**Slc35d2 Nucleotide sugar transporter SLC35D2, Mus musculus [Q762D5]**

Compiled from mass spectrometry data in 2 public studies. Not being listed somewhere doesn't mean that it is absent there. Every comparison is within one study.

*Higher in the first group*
  hepatocyte-specific Atg7 knockout vs control — cytoplasmic fraction of livers from 3-month-old C57BL/6 mice — 2.3x
  hepatocyte Atg7 knockout with p62 S351A vs control — cytoplasmic fraction of livers from 3-month-old C57BL/6 mice — 2.3x
  hepatocyte Atg7 knockout with p62 T352A vs control — cytoplasmic fraction of livers from 3-month-old C57BL/6 mice — 2.5x
  C26 tumour-bearing cachexia vs PBS control, both vehicle-treated — liver of adult male CD2F1 mice — 1.6x (n=4)